Title: Bos taurus SAR1A, Small COPII coat GTPase SAR1A

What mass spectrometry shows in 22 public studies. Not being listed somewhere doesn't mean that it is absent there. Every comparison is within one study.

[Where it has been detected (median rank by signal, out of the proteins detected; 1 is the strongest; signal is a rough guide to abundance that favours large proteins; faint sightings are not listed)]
milk somatic cells | #140 of 1500 (1 study)
milk (Bos mutus with Bos taurus) | #100 of 410 (1 study)
myoblasts | #380 of 4800 (1 study)
sour cream (microbial community with Bos taurus) | #150 of 400 (1 study)
submandibular gland | #470 of 3100 (1 study)
anterior pituitary | #560 of 3800 (1 study)
milk | #220 of 410 (2 studies, 160 to 280)
cumulus cells | #520 of 2100 (1 study)
endometrial epithelial cells | #640 of 1700 (1 study)
blastocyst | #780 of 2200 (2 studies, 580 to 980)
kidney | #1300 of 5200 (1 study)
corpus luteum | #850 of 1700 (1 study)
peripheral blood lymphocytes | #970 of 1900 (1 study)
testis | #1500 of 4400 (1 study)
rumen epithelium | #1300 of 3000 (1 study)
sperm | #1200 of 2500 (1 study)
granulosa cells | #1900 of 4100 (1 study)
arcuate nucleus | #2400 of 4300 (1 study)

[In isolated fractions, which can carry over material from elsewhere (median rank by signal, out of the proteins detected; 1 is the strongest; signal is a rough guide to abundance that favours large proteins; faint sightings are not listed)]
vitreous humor, extracellular vesicles | #230 of 970 (1 study)
blood serum, filter-retained particles | #300 of 1100 (1 study)
lens cortex, insoluble fraction | #340 of 1200 (1 study)

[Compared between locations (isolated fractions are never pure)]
Bos taurus decellularized extracellular matrix; endometrium vs oviduct: 2× lower (n=10)